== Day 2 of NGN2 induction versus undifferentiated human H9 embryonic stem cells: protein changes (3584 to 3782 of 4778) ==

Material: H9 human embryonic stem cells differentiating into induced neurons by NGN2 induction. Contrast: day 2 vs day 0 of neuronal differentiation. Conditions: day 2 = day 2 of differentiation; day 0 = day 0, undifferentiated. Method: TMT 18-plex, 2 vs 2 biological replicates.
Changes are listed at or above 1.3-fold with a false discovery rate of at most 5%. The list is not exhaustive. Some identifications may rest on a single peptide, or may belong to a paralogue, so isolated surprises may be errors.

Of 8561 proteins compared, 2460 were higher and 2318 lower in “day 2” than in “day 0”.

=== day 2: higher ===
POMGNT2, Protein O-linked-mannose beta-1,4-N-acetylglucosaminyltransferase 2 — 1.5-fold, 2/2 agree
PTK7, Inactive tyrosine-protein kinase 7 — 1.5-fold, 2/2 agree
KATNB1, Katanin p80 WD40 repeat-containing subunit B1 — 1.5-fold, 2/2 agree
SELENON, Selenoprotein N — 1.5-fold, 2/2 agree
AAMDC, Mth938 domain-containing protein — 1.5-fold, 2/2 agree
SEPSECS, O-phosphoseryl-tRNA(Sec) selenium transferase — 1.5-fold, 2/2 agree
DCAKD, Dephospho-CoA kinase domain-containing protein — 1.5-fold, 2/2 agree
PBX2, Pre-B-cell leukemia transcription factor 2 — 1.5-fold, 2/2 agree
NPHP3, Nephrocystin-3 — 1.5-fold, 2/2 agree
STAMBPL1, AMSH-like protease — 1.5-fold, 2/2 agree
COPZ1, Coatomer subunit zeta-1 — 1.5-fold, 2/2 agree
LTBP1, Latent-transforming growth factor beta-binding protein 1 — 1.5-fold, 2/2 agree
RAP1GAP, Rap1 GTPase-activating protein 1 — 1.5-fold, 2/2 agree
MAOB, Amine oxidase [flavin-containing] B — 1.5-fold, 2/2 agree
KCNC1, Voltage-gated potassium channel KCNC1 — 1.5-fold, 2/2 agree
MRE11, Double-strand break repair protein MRE11 — 1.5-fold, 2/2 agree
STX17, Syntaxin-17 — 1.5-fold, 2/2 agree
GAB1, GRB2-associated-binding protein 1 — 1.5-fold, 2/2 agree
MOSPD2, Motile sperm domain-containing protein 2 — 1.5-fold, 2/2 agree
ORC6, Origin recognition complex subunit 6 — 1.5-fold, 2/2 agree
OCRL, Inositol polyphosphate 5-phosphatase OCRL — 1.5-fold, 2/2 agree
ZNF449, Zinc finger protein 449 — 1.5-fold, 2/2 agree
ATOX1, Copper transport protein ATOX1 — 1.5-fold, 2/2 agree
SMPDL3A, Cyclic GMP-AMP phosphodiesterase SMPDL3A — 1.5-fold, 2/2 agree
GNB4, Guanine nucleotide-binding protein subunit beta-4 — 1.5-fold, 2/2 agree
SEMA4G, Semaphorin-4G — 1.5-fold, 2/2 agree
SERPINB1, Leukocyte elastase inhibitor — 1.5-fold, 2/2 agree
BIN1, Myc box-dependent-interacting protein 1 — 1.5-fold, 2/2 agree
MIGA2, Mitoguardin 2 — 1.5-fold, 2/2 agree
TIMM50, Mitochondrial import inner membrane translocase subunit TIM50 — 1.5-fold, 2/2 agree
SEC22A, Vesicle-trafficking protein SEC22a — 1.5-fold, 2/2 agree
N4BP2L2, NEDD4-binding protein 2-like 2 — 1.5-fold, 2/2 agree
STK17B, Serine/threonine-protein kinase 17B — 1.5-fold, 2/2 agree
EIF4EBP2, Eukaryotic translation initiation factor 4E-binding protein 2 — 1.5-fold, 2/2 agree
MAGI3, Membrane-associated guanylate kinase, WW and PDZ domain-containing protein 3 — 1.5-fold, 2/2 agree
PEX19, Peroxisomal biogenesis factor 19 — 1.5-fold, 2/2 agree
KIFAP3, Kinesin-associated protein 3 — 1.5-fold, 2/2 agree
MPDU1, Mannose-P-dolichol utilization defect 1 protein — 1.5-fold, 2/2 agree
PRDX5, Peroxiredoxin-5, mitochondrial — 1.5-fold, 2/2 agree
RBM18, Probable RNA-binding protein 18 — 1.5-fold, 2/2 agree
PHKA1, Phosphorylase b kinase regulatory subunit alpha, skeletal muscle isoform — 1.5-fold, 2/2 agree
YWHAE, 14-3-3 protein epsilon — 1.5-fold, 2/2 agree
KIF16B, Kinesin-like protein KIF16B — 1.5-fold, 2/2 agree
GPALPP1, GPALPP motifs-containing protein 1 — 1.5-fold, 2/2 agree
NATD1, Protein NATD1 — 1.5-fold, 2/2 agree
SHOC2, Leucine-rich repeat protein SHOC-2 — 1.5-fold, 2/2 agree
TBP, TATA-box-binding protein — 1.5-fold, 2/2 agree
CRADD, Death domain-containing protein CRADD — 1.5-fold, 2/2 agree
PDK2, [Pyruvate dehydrogenase (acetyl-transferring)] kinase isozyme 2, mitochondrial — 1.5-fold, 2/2 agree
SH2B2, SH2B adapter protein 2 — 1.5-fold, 2/2 agree
LYPLAL1, Lysophospholipase-like protein 1 — 1.5-fold, 2/2 agree
RCBTB1, RCC1 and BTB domain-containing protein 1 — 1.5-fold, 2/2 agree
EPHX1, Epoxide hydrolase 1 — 1.5-fold, 2/2 agree
LSS, Lanosterol synthase — 1.5-fold, 2/2 agree
NENF, Neudesin — 1.5-fold, 2/2 agree
KLC4, Kinesin light chain 4 — 1.5-fold, 2/2 agree
AFDN, Afadin — 1.5-fold, 2/2 agree
PCSK7, Proprotein convertase subtilisin/kexin type 7 — 1.5-fold, 2/2 agree
PARD3B, Partitioning defective 3 homolog B — 1.5-fold, 2/2 agree
DGKZ, Diacylglycerol kinase zeta — 1.5-fold, 2/2 agree
CAMK2G, Calcium/calmodulin-dependent protein kinase type II subunit gamma — 1.5-fold, 2/2 agree
GABBR1, Gamma-aminobutyric acid type B receptor subunit 1 — 1.5-fold, 2/2 agree
CEP44, Centrosomal protein of 44 kDa — 1.5-fold, 2/2 agree
BCS1L, Mitochondrial chaperone BCS1 — 1.5-fold, 2/2 agree
GPR89B, Golgi pH regulator B — 1.5-fold, 2/2 agree
HARBI1, Putative nuclease HARBI1 — 1.5-fold, 2/2 agree
AK3, GTP:AMP phosphotransferase AK3, mitochondrial — 1.5-fold, 2/2 agree
NCDN, Neurochondrin — 1.5-fold, 2/2 agree
EEA1, Early endosome antigen 1 — 1.5-fold, 2/2 agree
MEPCE, 7SK snRNA methylphosphate capping enzyme — 1.5-fold, 2/2 agree
GSK3A, Glycogen synthase kinase-3 alpha — 1.5-fold, 2/2 agree
SNX14, Sorting nexin-14 — 1.5-fold, 2/2 agree
RAB23, Ras-related protein Rab-23 — 1.5-fold, 2/2 agree
GNG5, Guanine nucleotide-binding protein G(I)/G(S)/G(O) subunit gamma-5 — 1.5-fold, 2/2 agree
IPO9, Importin-9 — 1.5-fold, 2/2 agree
STAT1, Signal transducer and activator of transcription 1-alpha/beta — 1.5-fold, 2/2 agree
IPP, Actin-binding protein IPP — 1.5-fold, 2/2 agree
DYNLT1, Dynein light chain Tctex-type 1 — 1.5-fold, 2/2 agree
ARK2N, Protein ARK2N — 1.5-fold, 2/2 agree
MON2, Protein MON2 homolog — 1.5-fold, 2/2 agree
FAM20B, Glycosaminoglycan xylosylkinase — 1.5-fold, 2/2 agree
AASDHPPT, L-aminoadipate-semialdehyde dehydrogenase-phosphopantetheinyl transferase — 1.5-fold, 2/2 agree
DCTN2, Dynactin subunit 2 — 1.5-fold, 2/2 agree
HARS1, Histidine--tRNA ligase, cytoplasmic — 1.5-fold, 2/2 agree
OXSR1, Serine/threonine-protein kinase OSR1 — 1.5-fold, 2/2 agree
TMTC4, Protein O-mannosyl-transferase TMTC4 — 1.5-fold, 2/2 agree
REXO5, RNA exonuclease 5 — 1.5-fold, 2/2 agree
TUBGCP3, Gamma-tubulin complex component 3 — 1.5-fold, 2/2 agree
ADAT1, tRNA-specific adenosine deaminase 1 — 1.5-fold, 2/2 agree
HAT1, Histone acetyltransferase type B catalytic subunit — 1.5-fold, 2/2 agree
AKAP10, A-kinase anchor protein 10, mitochondrial — 1.5-fold, 2/2 agree
MOCS1, Molybdenum cofactor biosynthesis protein 1 — 1.5-fold, 2/2 agree
NPC1, NPC intracellular cholesterol transporter 1 — 1.5-fold, 2/2 agree
CTSL, Procathepsin L — 1.5-fold, 2/2 agree
PTCH1, Protein patched homolog 1 — 1.5-fold, 2/2 agree
STON1, Stonin-1 — 1.5-fold, 2/2 agree
TMED9, Transmembrane emp24 domain-containing protein 9 — 1.5-fold, 2/2 agree
TUBA1C, Tubulin alpha-1C chain — 1.5-fold, 2/2 agree
BLOC1S3, Biogenesis of lysosome-related organelles complex 1 subunit 3 — 1.5-fold, 2/2 agree

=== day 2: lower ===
MRM3, rRNA methyltransferase 3, mitochondrial — 1.4-fold, 2/2 agree
DOCK2, Dedicator of cytokinesis protein 2 — 1.4-fold, 2/2 agree
CHID1, Chitinase domain-containing protein 1 — 1.4-fold, 2/2 agree
ATXN7L1, Ataxin-7-like protein 1 — 1.4-fold, 2/2 agree
MBTD1, MBT domain-containing protein 1 — 1.4-fold, 2/2 agree
NME7, Nucleoside diphosphate kinase homolog 7 — 1.4-fold, 2/2 agree
FBXL6, F-box/LRR-repeat protein 6 — 1.4-fold, 2/2 agree
TUBD1, Tubulin delta chain — 1.4-fold, 2/2 agree
KRR1, KRR1 small subunit processome component homolog — 1.4-fold, 2/2 agree
APEX1, DNA repair nuclease/redox regulator APEX1 — 1.4-fold, 2/2 agree
CC2D1A, Coiled-coil and C2 domain-containing protein 1A — 1.4-fold, 2/2 agree
DBT, Lipoamide acyltransferase component of branched-chain alpha-keto acid dehydrogenase complex, mitochondrial — 1.4-fold, 2/2 agree
THOC5, THO complex subunit 5 — 1.4-fold, 2/2 agree
WDR12, Ribosome biogenesis protein WDR12 — 1.4-fold, 2/2 agree
CEP131, Centrosomal protein of 131 kDa — 1.4-fold, 2/2 agree
FAM234B, Protein FAM234B — 1.4-fold, 2/2 agree
TSEN2, tRNA-splicing endonuclease subunit Sen2 — 1.4-fold, 2/2 agree
WASF2, Actin-binding protein WASF2 — 1.4-fold, 2/2 agree
ZCCHC3, Zinc finger CCHC domain-containing protein 3 — 1.4-fold, 2/2 agree
MMADHC, Cobalamin trafficking protein CblD — 1.4-fold, 2/2 agree
ERAL1, GTPase Era, mitochondrial — 1.4-fold, 2/2 agree
PCID2, PCI domain-containing protein 2 — 1.4-fold, 2/2 agree
HNRNPM, Heterogeneous nuclear ribonucleoprotein M — 1.4-fold, 2/2 agree
C1GALT1C1, C1GALT1-specific chaperone 1 — 1.4-fold, 2/2 agree
PDAP1, 28 kDa heat- and acid-stable phosphoprotein — 1.4-fold, 2/2 agree
STAT5B, Signal transducer and activator of transcription 5B — 1.4-fold, 2/2 agree
L3MBTL3, Lethal(3)malignant brain tumor-like protein 3 — 1.4-fold, 2/2 agree
NOSIP, Nitric oxide synthase-interacting protein — 1.4-fold, 2/2 agree
RPL13, Large ribosomal subunit protein eL13 — 1.4-fold, 2/2 agree
DHPS, Deoxyhypusine synthase — 1.4-fold, 2/2 agree
SLC2A3, Solute carrier family 2, facilitated glucose transporter member 3 — 1.4-fold, 2/2 agree
STXBP4, Syntaxin-binding protein 4 — 1.4-fold, 2/2 agree
TFB2M, Dimethyladenosine transferase 2, mitochondrial — 1.4-fold, 2/2 agree
PSMB3, Proteasome subunit beta type-3 — 1.4-fold, 2/2 agree
GHITM, Growth hormone-inducible transmembrane protein — 1.4-fold, 2/2 agree
GMPR2, GMP reductase 2 — 1.4-fold, 2/2 agree
SF3B3, Splicing factor 3B subunit 3 — 1.4-fold, 2/2 agree
AZIN1, Antizyme inhibitor 1 — 1.4-fold, 2/2 agree
VAV3, Guanine nucleotide exchange factor VAV3 — 1.4-fold, 2/2 agree
BCL2L1, Bcl-2-like protein 1 — 1.4-fold, 2/2 agree
MAT2B, Methionine adenosyltransferase 2 subunit beta — 1.4-fold, 2/2 agree
PARD6B, Partitioning defective 6 homolog beta — 1.4-fold, 2/2 agree
PHLPP2, PH domain leucine-rich repeat-containing protein phosphatase 2 — 1.4-fold, 2/2 agree
KARS1, Lysine--tRNA ligase — 1.4-fold, 2/2 agree
TAF3, Transcription initiation factor TFIID subunit 3 — 1.4-fold, 2/2 agree
TMEM177, Transmembrane protein 177 — 1.4-fold, 2/2 agree
CCDC6, Coiled-coil domain-containing protein 6 — 1.4-fold, 2/2 agree
BTBD7, BTB/POZ domain-containing protein 7 — 1.4-fold, 2/2 agree
NARS1, Asparagine--tRNA ligase, cytoplasmic — 1.4-fold, 2/2 agree
SMARCC1, SWI/SNF complex subunit SMARCC1 — 1.4-fold, 2/2 agree
TIMM44, Mitochondrial import inner membrane translocase subunit TIM44 — 1.4-fold, 2/2 agree
NAV2, Neuron navigator 2 — 1.4-fold, 2/2 agree
PGBD5, PiggyBac transposable element-derived protein 5 — 1.4-fold, 2/2 agree
GHDC, GH3 domain-containing protein — 1.4-fold, 2/2 agree
EEF1AKMT4-ECE2, EEF1AKMT4-ECE2 readthrough transcript protein — 1.4-fold, 2/2 agree
GRPEL2, GrpE protein homolog 2, mitochondrial — 1.4-fold, 2/2 agree
RUVBL2, RuvB-like 2 — 1.4-fold, 2/2 agree
PAN3, PAN2-PAN3 deadenylation complex subunit PAN3 — 1.4-fold, 2/2 agree
KEAP1, Kelch-like ECH-associated protein 1 — 1.4-fold, 2/2 agree
MAP3K9, Mitogen-activated protein kinase kinase kinase 9 — 1.4-fold, 2/2 agree
REEP2, Receptor expression-enhancing protein 2 — 1.4-fold, 2/2 agree
RNMT, mRNA cap guanine-N(7) methyltransferase — 1.4-fold, 2/2 agree
WBP11, WW domain-binding protein 11 — 1.4-fold, 2/2 agree
CCDC124, Coiled-coil domain-containing protein 124 — 1.4-fold, 2/2 agree
VAMP7, Vesicle-associated membrane protein 7 — 1.4-fold, 2/2 agree
ZNF460, Zinc finger protein 460 — 1.4-fold, 2/2 agree
ANKRD17, Ankyrin repeat domain-containing protein 17 — 1.4-fold, 2/2 agree
TRMT61A, tRNA (adenine(58)-N(1))-methyltransferase catalytic subunit TRMT61A — 1.4-fold, 2/2 agree
TAF1B, TATA box-binding protein-associated factor RNA polymerase I subunit B — 1.4-fold, 2/2 agree
DYNC2I2, Cytoplasmic dynein 2 intermediate chain 2 — 1.4-fold, 2/2 agree
PABPC1, Polyadenylate-binding protein 1 — 1.4-fold, 2/2 agree
H0YHG0, DnaJ homolog subfamily C member 14 — 1.4-fold, 2/2 agree
RPS7, Small ribosomal subunit protein eS7 — 1.4-fold, 2/2 agree
RPL13A, Large ribosomal subunit protein uL13 — 1.4-fold, 2/2 agree
RPS28, Small ribosomal subunit protein eS28 — 1.4-fold, 2/2 agree
H1-3, Histone H1.3 — 1.4-fold, 2/2 agree
SLTM, SAFB-like transcription modulator — 1.4-fold, 2/2 agree
STEEP1, STING ER exit protein — 1.4-fold, 2/2 agree
PLEKHG2, Pleckstrin homology domain-containing family G member 2 — 1.4-fold, 2/2 agree
FBXO17, F-box only protein 17 — 1.4-fold, 2/2 agree
MARS2, Methionine--tRNA ligase, mitochondrial — 1.4-fold, 2/2 agree
TTC4, Tetratricopeptide repeat protein 4 — 1.4-fold, 2/2 agree
MRPL41, Large ribosomal subunit protein mL41 — 1.4-fold, 2/2 agree
RAB3B, Ras-related protein Rab-3B — 1.4-fold, 2/2 agree
GLTP, Glycolipid transfer protein — 1.4-fold, 2/2 agree
LARS2, Leucine--tRNA ligase, mitochondrial — 1.4-fold, 2/2 agree
TMA7, Translation machinery-associated protein 7 — 1.4-fold, 2/2 agree
SNX27, Sorting nexin-27 — 1.4-fold, 2/2 agree
DDAH1, N(G),N(G)-dimethylarginine dimethylaminohydrolase 1 — 1.4-fold, 2/2 agree
DFFA, DNA fragmentation factor subunit alpha — 1.4-fold, 2/2 agree
RBM33, RNA-binding protein 33 — 1.4-fold, 2/2 agree
PUSL1, tRNA pseudouridine synthase-like 1 — 1.4-fold, 2/2 agree
RPS13, Small ribosomal subunit protein uS15 — 1.4-fold, 2/2 agree
RIC8A, Chaperone Ric-8A — 1.4-fold, 2/2 agree
COIL, Coilin — 1.4-fold, 2/2 agree
UBL7, Ubiquitin-like protein 7 — 1.4-fold, 2/2 agree
LLPH, Protein LLP homolog — 1.4-fold, 2/2 agree
CILP2, Cartilage intermediate layer protein 2 — 1.4-fold, 2/2 agree
MTA1, Metastasis-associated protein MTA1 — 1.4-fold, 2/2 agree
MRPS27, Small ribosomal subunit protein mS27 — 1.4-fold, 2/2 agree